Title: MYOC, Myocilin in Sus scrofa

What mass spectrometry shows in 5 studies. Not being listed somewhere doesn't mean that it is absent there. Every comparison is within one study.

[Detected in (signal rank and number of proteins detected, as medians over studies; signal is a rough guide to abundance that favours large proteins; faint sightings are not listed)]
blood plasma	no. 160 of 1000 (1 study)
fermented sausage (Sus scrofa with Lactococcus lactis)	no. 890 of 1900 (1 study)
granulosa cells	no. 1200 of 3100 (1 study)
longissimus dorsi muscle	no. 3200 of 5100 (1 study)

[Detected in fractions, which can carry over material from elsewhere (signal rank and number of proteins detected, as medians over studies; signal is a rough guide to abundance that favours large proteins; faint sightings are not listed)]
blood plasma, depleted of abundant proteins	no. 240 of 1100 (1 study)